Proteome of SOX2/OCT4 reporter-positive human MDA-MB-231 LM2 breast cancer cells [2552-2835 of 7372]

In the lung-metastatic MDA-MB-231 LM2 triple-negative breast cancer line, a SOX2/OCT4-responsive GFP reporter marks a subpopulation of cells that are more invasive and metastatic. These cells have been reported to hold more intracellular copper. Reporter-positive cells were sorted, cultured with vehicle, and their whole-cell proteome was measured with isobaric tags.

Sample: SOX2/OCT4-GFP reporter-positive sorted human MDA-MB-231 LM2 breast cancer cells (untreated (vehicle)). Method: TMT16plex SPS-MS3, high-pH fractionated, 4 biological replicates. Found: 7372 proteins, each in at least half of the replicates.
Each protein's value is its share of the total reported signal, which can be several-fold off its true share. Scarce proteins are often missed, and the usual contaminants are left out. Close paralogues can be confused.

2552. UBXN7 (UBX domain-containing protein 7); 0.012%
2553. SIPA1 (Signal-induced proliferation-associated protein 1); 0.012%
2554. SLFN5 (Schlafen family member 5); 0.012%
2555. PI4KB (Phosphatidylinositol 4-kinase beta); 0.012%
2556. UBE2M (NEDD8-conjugating enzyme Ubc12); 0.012%
2557. NPC2 (cDNA, FLJ92198, highly similar to Homo sapiens Niemann-Pick disease, type C2 (NPC2), mRNA); 0.012%
2558. PYCR3 (Pyrroline-5-carboxylate reductase 3); 0.012%
2559. LTV1 (Protein LTV1 homolog); 0.012%
2560. FOSL1 (FOS-like antigen 1 isoform 1); 0.012%
2561. GIT2 (ARF GTPase-activating protein GIT2); 0.012%
2562. HMOX2 (Heme oxygenase); 0.012%
2563. ABLIM1 (Actin-binding LIM protein 1); 0.012%
2564. SMARCA2 (SWI/SNF-related matrix-associated actin-dependent regulator of chromatin subfamily A member 2); 0.012%
2565. SLC12A2 (Bumetanide-sensitive Na-K-Cl cotransporter); 0.012%
2566. RXRB (Retinoid X nuclear receptor beta); 0.012%
2567. PIGS (GPI-anchor transamidase component PIGS); 0.012%
2568. NUCKS1 (Nuclear ubiquitous casein and cyclin-dependent kinase substrate 1); 0.012%
2569. BBX (cDNA FLJ78675, highly similar to Homo sapiens stroma HMG-box containing protein (HBP2) mRNA); 0.012%
2570. ATM (Serine-protein kinase ATM); 0.012%
2571. DBR1 (Lariat debranching enzyme); 0.012%
2572. MBOAT7 (Membrane-bound acylglycerophosphatidylinositol O-acyltransferase MBOAT7); 0.012%
2573. RPS6KA1 (Ribosomal protein S6 kinase alpha-1); 0.012%
2574. TM9SF4 (Transmembrane 9 superfamily member); 0.012%
2575. CORO1B (Coronin); 0.012%
2576. EPN2 (cDNA FLJ10629 fis, clone NT2RP2005620, highly similar to Epsin-2); 0.012%
2577. RHOG (ARHG protein); 0.012%
2578. GPATCH1 (cDNA FLJ77796, highly similar to Homo sapiens evolutionarily conserved G-patch domain containing protein mRNA); 0.012%
2579. TBCB (Tubulin-folding cofactor B); 0.012%
2580. SLC4A1AP (Kanadaptin); 0.012%
2581. NEK7 (NIMA (Never in mitosis gene a)-related kinase 7, isoform CRA_a); 0.012%
2582. STX5 (Syntaxin-5); 0.012%
2583. ADD3 (Gamma-adducin); 0.012%
2584. DVL2 (Segment polarity protein dishevelled homolog DVL-2); 0.012%
2585. TAB1 (TGF-beta-activated kinase 1 and MAP3K7-binding protein 1); 0.012%
2586. BCL2L1 (Bcl-2-like protein 1); 0.012%
2587. CMAS (N-acylneuraminate cytidylyltransferase); 0.012%
2588. ANAPC4 (Anaphase-promoting complex subunit 4); 0.012%
2589. NTPCR (Cancer-related nucleoside-triphosphatase); 0.012%
2590. PPIL4 (Peptidyl-prolyl cis-trans isomerase-like 4); 0.012%
2591. PRKCD (Protein kinase C delta type); 0.012%
2592. SF3B4 (Splicing factor 3B subunit 4); 0.012%
2593. XXYLT1 (Xyloside xylosyltransferase 1); 0.012%
2594. YKT6 (SNARE protein Ykt6); 0.012%
2595. APPL2 (DCC-interacting protein 13-beta); 0.012%
2596. VDAC3 (Non-selective voltage-gated ion channel VDAC3); 0.012%
2597. ARMC9 (Armadillo repeat containing 9, isoform CRA_c); 0.012%
2598. HPS6 (BLOC-2 complex member HPS6); 0.011%
2599. LARS2 (Leucine--tRNA ligase, mitochondrial); 0.011%
2600. SPINT2 (SPINT2 protein); 0.011%
2601. RAVER1 (Ribonucleoprotein PTB-binding 1); 0.011%
2602. COG1 (Conserved oligomeric Golgi complex subunit 1); 0.011%
2603. GMDS (GDP-mannose 4,6 dehydratase); 0.011%
2604. HAUS4 (HAUS augmin-like complex subunit 4); 0.011%
2605. AKAP10 (A-kinase anchor protein 10, mitochondrial); 0.011%
2606. CPSF7 (Cleavage and polyadenylation specificity factor subunit 7); 0.011%
2607. AMPD2 (AMP deaminase); 0.011%
2608. ANO10 (Anoctamin-10); 0.011%
2609. VPS4A (Vacuolar protein sorting 4A (Yeast), isoform CRA_c); 0.011%
2610. PIN4 (Peptidyl-prolyl cis-trans isomerase NIMA-interacting 4); 0.011%
2611. CDK5 (Cyclin-dependent kinase 5); 0.011%
2612. CTSA (cDNA FLJ60397, highly similar to Lysosomal protective protein); 0.011%
2613. STEAP3 (Metalloreductase STEAP3); 0.011%
2614. ACTR8 (Actin-related protein 8); 0.011%
2615. DAP3 (Small ribosomal subunit protein mS29); 0.011%
2616. PPCS (Phosphopantothenate--cysteine ligase); 0.011%
2617. RAD23A (UV excision repair protein RAD23 homolog A); 0.011%
2618. RRAGC (Ras-related GTP-binding protein C); 0.011%
2619. SLC25A1 (Plasma membrane citrate carrier); 0.011%
2620. LARP4 (La-related protein 4); 0.011%
2621. Q7Z4W8 (Heparin-binding protein HBp15); 0.011%
2622. ZFC3H1 (Zinc finger C3H1 domain-containing protein); 0.011%
2623. MSH3 (cDNA FLJ75589, highly similar to Homo sapiens mutS homolog 3 (E. coli) (MSH3), mRNA); 0.011%
2624. CTH (Cystathionine gamma-lyase); 0.011%
2625. KIAA1143 (KIAA1143, isoform CRA_a); 0.011%
2626. ATP1B3 (Sodium/potassium-transporting ATPase subunit beta-3); 0.011%
2627. CACUL1 (CDK2-associated and cullin domain-containing protein 1); 0.011%
2628. CREBBP (CREB-binding protein); 0.011%
2629. VPS37B (Vacuolar protein sorting-associated protein 37B); 0.011%
2630. GTF2H3 (General transcription factor IIH subunit 3); 0.011%
2631. ETFB (Electron transfer flavoprotein subunit beta); 0.011%
2632. H1-2 (Histone H1.2); 0.011%
2633. LRRC16A (LRRC16A protein); 0.011%
2634. COL6A1 (Collagen alpha-1(VI) chain); 0.011%
2635. RINT1 (cDNA FLJ30946 fis, clone FEBRA2007622, highly similar to RAD50-interacting protein 1); 0.011%
2636. SNX33 (Sorting nexin-33); 0.011%
2637. IK (Protein Red); 0.011%
2638. RNPS1 (RNA-binding protein with serine-rich domain 1); 0.011%
2639. SNAP23 (Synaptosomal-associated protein); 0.011%
2640. ACAA1 (Acetyl-Coenzyme A acyltransferase 1 (Peroxisomal 3-oxoacyl-Coenzyme A thiolase), isoform CRA_a); 0.011%
2641. TNFAIP8 (Tumor necrosis factor alpha-induced protein 8); 0.011%
2642. ZNG1A (Zinc-regulated GTPase metalloprotein activator 1A); 0.011%
2643. COG5 (Conserved oligomeric Golgi complex subunit 5); 0.011%
2644. DCP2 (m7GpppN-mRNA hydrolase); 0.011%
2645. VANGL1 (Vang-like protein 1); 0.011%
2646. CTDSPL2 (CTD (Carboxy-terminal domain, RNA polymerase II, polypeptide A) small phosphatase like 2, isoform CRA_a); 0.011%
2647. ZC3H15 (Zinc finger CCCH domain-containing protein 15); 0.011%
2648. MED17 (Epididymis secretory sperm binding protein); 0.011%
2649. CCDC6 (Coiled-coil domain-containing protein 6); 0.011%
2650. TOP3B (DNA topoisomerase); 0.011%
2651. HCCS (Cytochrome c heme lyase); 0.011%
2652. MYL6B (Myosin light chain 6B); 0.011%
2653. GMPPA (Mannose-1-phosphate guanylyltransferase regulatory subunit alpha); 0.011%
2654. VLDLR (Very low density lipoprotein receptor); 0.011%
2655. STRN (Striatin); 0.011%
2656. MRPS7 (Mitochondrial ribosomal protein S7, isoform CRA_a); 0.011%
2657. LOXL2 (Lysyl oxidase-like 2 protein isoform b); 0.011%
2658. IPO8 (Importin-8); 0.011%
2659. CPT2 (Carnitine O-palmitoyltransferase 2, mitochondrial); 0.011%
2660. TJAP1 (Tight junction-associated protein 1); 0.011%
2661. TUBB2A (Tubulin beta-2A chain); 0.011%
2662. RPS11 (Small ribosomal subunit protein uS17); 0.011%
2663. NUCB2 (Nucleobindin-2); 0.011%
2664. DLGAP4 (Disks large-associated protein 4); 0.011%
2665. PRKCI (Protein kinase C iota type); 0.011%
2666. GLB1 (Beta-galactosidase); 0.011%
2667. FKBP8 (Peptidylprolyl isomerase); 0.011%
2668. RAB27B (Ras-related protein Rab-27B); 0.011%
2669. ERGIC1 (Endoplasmic reticulum-Golgi intermediate compartment protein 1); 0.011%
2670. RAB32 (Ras-related protein Rab-32); 0.011%
2671. TBL1XR1 (F-box-like/WD repeat-containing protein TBL1XR1); 0.011%
2672. NACC1 (BTB (POZ) domain containing 14B, isoform CRA_a); 0.011%
2673. MIER1 (Mesoderm induction early response protein 1); 0.011%
2674. OTUD7B (OTU domain-containing protein 7B); 0.011%
2675. COPZ1 (Coatomer protein complex, subunit zeta 1, isoform CRA_a); 0.011%
2676. ITPA (Nucleotide diphosphatase); 0.011%
2677. RHOT2 (Mitochondrial Rho GTPase 2); 0.011%
2678. SUMO2 (Small ubiquitin-related modifier 2); 0.011%
2679. WDR70 (WD repeat-containing protein 70); 0.011%
2680. PSMD9 (26S proteasome non-ATPase regulatory subunit 9); 0.011%
2681. LEMD2 (LEM domain-containing protein 2); 0.011%
2682. ARHGEF12 (ARHGEF12); 0.011%
2683. SMAP (Small acidic protein); 0.011%
2684. HAUS1 (HAUS augmin-like complex subunit 1); 0.011%
2685. ITM2C (Integral membrane protein 2C, isoform CRA_a); 0.011%
2686. PI4K2B (Phosphatidylinositol 4-kinase type 2-beta); 0.011%
2687. ZC3HC1 (Zinc finger C3HC-type protein 1); 0.011%
2688. TMEM109; 0.011%
2689. RNASEH2A (Ribonuclease); 0.011%
2690. MED15 (Mediator of RNA polymerase II transcription subunit 15); 0.011%
2691. COIL (Coilin); 0.011%
2692. NCSTN (Nicastrin); 0.011%
2693. EVPL (EVPL protein); 0.011%
2694. NUCB1 (cDNA FLJ77770, highly similar to Homo sapiens nucleobindin 1 (NUCB1), mRNA); 0.011%
2695. ANAPC5 (Anaphase-promoting complex subunit 5); 0.011%
2696. PGP (Glycerol-3-phosphate phosphatase); 0.011%
2697. OS9 (Protein OS-9); 0.011%
2698. NOC4L (Nucleolar complex protein 4 homolog); 0.011%
2699. NDUFB11 (Neuronal protein); 0.011%
2700. WDR46 (Chromosome 6 open reading frame 11); 0.011%
2701. TBCA (Tubulin-specific chaperone A); 0.011%
2702. AAR2 (Protein AAR2 homolog); 0.011%
2703. PANK3 (Pantothenate kinase 3); 0.011%
2704. SMAD5 (Mothers against decapentaplegic homolog 5); 0.011%
2705. MRGBP (MRG/MORF4L-binding protein); 0.011%
2706. CASP6 (Caspase-6); 0.011%
2707. LMAN2L (VIP36-like protein); 0.011%
2708. SCLY (Selenocysteine lyase); 0.011%
2709. RETSAT (All-trans-retinol 13,14-reductase); 0.011%
2710. IDH3A (Isocitrate dehydrogenase); 0.011%
2711. IREB2 (Iron-responsive element binding protein 2, isoform CRA_a); 0.011%
2712. RAB9A (Ras-related protein Rab-9A); 0.011%
2713. CHD3 (Chromodomain-helicase-DNA-binding protein 3); 0.011%
2714. RPL36 (Large ribosomal subunit protein eL36); 0.011%
2715. PIP4P1 (Type 1 phosphatidylinositol 4,5-bisphosphate 4-phosphatase); 0.011%
2716. WDR77 (Testis tissue sperm-binding protein Li 44a); 0.011%
2717. TAF15 (TATA-binding protein-associated factor 2N); 0.011%
2718. MEPCE (7SK snRNA methylphosphate capping enzyme); 0.011%
2719. NLE1 (Notchless protein homolog 1); 0.011%
2720. TCAF1 (TRPM8 channel-associated factor 1); 0.011%
2721. FAU (Ubiquitin-like FUBI-ribosomal protein eS30 fusion protein); 0.011%
2722. IKBKG (NF-kappa-B essential modulator); 0.011%
2723. OTUB2 (Ubiquitin thioesterase OTUB2); 0.011%
2724. MVD (Diphosphomevalonate decarboxylase); 0.011%
2725. DUSP4 (Threonine, tyrosine phosphatase); 0.011%
2726. ODR4 (Protein odr-4 homolog); 0.011%
2727. BCAT1 (Branched-chain-amino-acid aminotransferase, cytosolic); 0.011%
2728. ESS2 (Splicing factor ESS-2 homolog); 0.011%
2729. C14orf169 (Up-regulated in lung cancer 2); 0.011%
2730. COPE (Coatomer subunit epsilon); 0.011%
2731. SF3A2 (SF3A2 protein); 0.011%
2732. ASCC2 (Activating signal cointegrator 1 complex subunit 2); 0.011%
2733. IWS1 (Protein IWS1 homolog); 0.011%
2734. PPP2R1B (Serine/threonine-protein phosphatase 2A 65 kDa regulatory subunit A beta isoform); 0.011%
2735. LIMCH1 (LIM and calponin homology domains-containing protein 1); 0.011%
2736. CDK7 (Cyclin-dependent kinase 7); 0.011%
2737. UTP18 (U3 small nucleolar RNA-associated protein 18 homolog); 0.011%
2738. HSPA13 (Heat shock 70 kDa protein 13); 0.011%
2739. TMEM214 (TMEM214 protein); 0.011%
2740. ALDH6A1 (Methylmalonate-semialdehyde/malonate-semialdehyde dehydrogenase [acylating], mitochondrial); 0.011%
2741. ABI1 (Abl interactor 1); 0.011%
2742. MELK (Non-specific serine/threonine protein kinase); 0.011%
2743. WBP4 (cDNA FLJ10695 fis, clone NT2RP3000403, highly similar to WW domain-binding protein 4); 0.011%
2744. SLC16A6 (Monocarboxylate transporter 7); 0.011%
2745. PXDN (Peroxidasin homolog); 0.011%
2746. OTUB1 (Ubiquitin thioesterase); 0.011%
2747. NUMB (Protein numb homolog); 0.011%
2748. TTC17 (cDNA FLJ10890 fis, clone NT2RP4002071); 0.011%
2749. NFATC2IP (NFATC2-interacting protein); 0.011%
2750. ZGPAT (Zinc finger CCCH-type with G patch domain-containing protein); 0.011%
2751. TTC12 (Tetratricopeptide repeat protein 12); 0.011%
2752. CFDP1 (Craniofacial development protein 1); 0.011%
2753. FMR1 (Fragile X messenger ribonucleoprotein 1); 0.011%
2754. TTLL12 (Tubulin tyrosine ligase-like family, member 12, isoform CRA_a); 0.011%
2755. PARD6B (Partitioning defective 6 homolog beta); 0.011%
2756. KEAP1 (Kelch-like ECH-associated protein 1, isoform CRA_a); 0.011%
2757. ZNF622 (Cytoplasmic 60S subunit biogenesis factor ZNF622); 0.011%
2758. NCOA7 (cDNA FLJ45605 fis, clone BRTHA3021971, highly similar to Nuclear receptor coactivator 7); 0.011%
2759. RBBP5 (cDNA FLJ59722, highly similar to Retinoblastoma-binding protein 5); 0.011%
2760. TUT4 (Terminal uridylyltransferase 4); 0.011%
2761. NPAT (Nuclear protein, ataxia-telangiectasia locus); 0.011%
2762. TRIM32 (Tripartite motif-containing 32, isoform CRA_a); 0.011%
2763. KIF21A (Kinesin-like protein KIF21A); 0.011%
2764. ACAA2 (3-ketoacyl-CoA thiolase, mitochondrial); 0.011%
2765. C10orf118 (C10orf118 protein); 0.011%
2766. YIPF3 (Protein YIPF3); 0.011%
2767. PEX5 (Peroxisomal targeting signal 1 receptor); 0.011%
2768. LGALS3 (Galectin); 0.011%
2769. MARK2 (Non-specific serine/threonine protein kinase); 0.011%
2770. NELFE (Negative elongation factor E); 0.011%
2771. ERI3 (ERI1 exoribonuclease 3); 0.011%
2772. TDRD3 (Tudor domain-containing protein 3); 0.011%
2773. ENPP1 (Ectonucleotide pyrophosphatase/phosphodiesterase family member 1); 0.011%
2774. DHCR24 (cDNA FLJ55321, highly similar to 24-dehydrocholesterol reductase); 0.011%
2775. ABRAXAS2 (BRISC complex subunit Abraxas 2); 0.011%
2776. NRAS (GTPase NRas); 0.011%
2777. TIMP3 (Metalloproteinase inhibitor 3); 0.011%
2778. LAMP1 (Lysosomal-associated membrane protein 1, isoform CRA_a); 0.011%
2779. CNOT2 (CCR4-NOT transcription complex subunit 2); 0.011%
2780. MAGI1 (Membrane-associated guanylate kinase, WW and PDZ domain-containing protein 1); 0.011%
2781. COL7A1 (Collagen alpha-1(VII) chain); 0.011%
2782. F3 (Tissue factor); 0.011%
2783. CEP350 (Centrosome-associated protein 350); 0.011%
2784. MADD (MAP kinase-activating death domain protein); 0.011%
2785. ESPL1 (Separin); 0.011%
2786. PPP2R3A (Protein phosphatase 2 (Formerly 2A), regulatory subunit B'', alpha); 0.011%
2787. LRRC20 (Leucine-rich repeat-containing protein 20); 0.011%
2788. PFN2 (Profilin); 0.011%
2789. SMARCD2 (SWI/SNF-related matrix-associated actin-dependent regulator of chromatin subfamily D member 2); 0.011%
2790. NCLN (BOS complex subunit NCLN); 0.011%
2791. NMES1 (Normal mucosa of esophagus-specific gene 1 protein); 0.011%
2792. MED12 (Mediator of RNA polymerase II transcription subunit 12); 0.011%
2793. SLIRP (SRA stem-loop-interacting RNA-binding protein, mitochondrial); 0.011%
2794. PCMT1 (Protein-L-isoaspartate(D-aspartate) O-methyltransferase); 0.011%
2795. RPL31 (Large ribosomal subunit protein eL31); 0.011%
2796. VWA9 (Integrator complex subunit 14); 0.011%
2797. SH3BGRL (SH3 domain-binding glutamic acid-rich-like protein); 0.01%
2798. TOP3A (DNA topoisomerase 3-alpha); 0.01%
2799. ATF7IP (cDNA FLJ90387 fis, clone NT2RP2005391, highly similar to Homo sapiens activating transcription factor 7 interacting protein (ATF7IP), mRNA); 0.01%
2800. TP53BP2 (Apoptosis-stimulating of p53 protein 2); 0.01%
2801. CWC22 (Pre-mRNA-splicing factor CWC22 homolog); 0.01%
2802. ETS1 (ETS1 protein); 0.01%
2803. ODF2 (Outer dense fiber protein 2); 0.01%
2804. WWP2 (E3 ubiquitin-protein ligase); 0.01%
2805. ATG9A (Autophagy-related protein 9A); 0.01%
2806. RCOR1 (REST corepressor 1); 0.01%
2807. SKIC8 (Superkiller complex protein 8); 0.01%
2808. UBAP1 (Ubiquitin-associated protein 1); 0.01%
2809. STT3B (Dolichyl-diphosphooligosaccharide--protein glycosyltransferase subunit STT3B); 0.01%
2810. ATG2B (Autophagy-related protein 2 homolog B); 0.01%
2811. PIN1 (Peptidyl-prolyl cis-trans isomerase NIMA-interacting 1); 0.01%
2812. SPR (Sepiapterin reductase); 0.01%
2813. PTPN2 (Tyrosine-protein phosphatase non-receptor type 2); 0.01%
2814. PROSER2 (Proline and serine-rich protein 2); 0.01%
2815. AP5Z1 (KIAA0415 gene product); 0.01%
2816. MRPS2 (Mitochondrial ribosomal protein S2, isoform CRA_a); 0.01%
2817. CGGBP1 (CGG triplet repeat-binding protein 1); 0.01%
2818. CETN2 (Centrin-2); 0.01%
2819. CNNM3 (Metal transporter CNNM3); 0.01%
2820. EIF4E (Eukaryotic translation initiation factor 4E); 0.01%
2821. FADS2 (Acyl-CoA 6-desaturase); 0.01%
2822. TTI2 (TELO2-interacting protein 2); 0.01%
2823. ATG5 (Autophagy protein 5); 0.01%
2824. SRSF9 (Serine/arginine-rich splicing factor 9); 0.01%
2825. HACD2 (Very-long-chain (3R)-3-hydroxyacyl-CoA dehydratase 2); 0.01%
2826. HNRNPH2 (Heterogeneous nuclear ribonucleoprotein H2); 0.01%
2827. INTS9 (Integrator complex subunit 9); 0.01%
2828. MICU1 (Calcium uptake protein 1, mitochondrial); 0.01%
2829. HEXIM1 (cDNA FLJ13562 fis, clone PLACE1008080, highly similar to Homo sapiens hexamethylene bis-acetamide inducible 1 (HEXIM1), mRNA); 0.01%
2830. KLHL4 (cDNA FLJ31895 fis, clone NT2RP7003680, highly similar to Kelch-like protein 4); 0.01%
2831. CASC3 (Cancer susceptibility candidate 3, isoform CRA_a); 0.01%
2832. ARL3 (ADP-ribosylation factor-like protein 3); 0.01%
2833. SH3GLB1 (SH3-domain GRB2-like endophilin B1, isoform CRA_a); 0.01%
2834. SKIC3 (Superkiller complex protein 3); 0.01%
2835. RSRC1 (Serine/Arginine-related protein 53); 0.01%